Callithrix jacchus TPM2 – Tropomyosin beta chain isoform 1

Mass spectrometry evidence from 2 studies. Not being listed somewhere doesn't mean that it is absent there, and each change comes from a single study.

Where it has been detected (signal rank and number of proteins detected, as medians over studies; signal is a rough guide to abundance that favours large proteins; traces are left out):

testicular peritubular cells  no. 62 of 2200 (1 study)
testis  no. 110 of 2500 (1 study)

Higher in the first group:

immortalized marmoset testicular peritubular cells (iMKTPC) in culture; bleomycin (25 µg/ml, 24 h, analysed after 10 days) vs DMSO vehicle: 2.6-fold (n=4)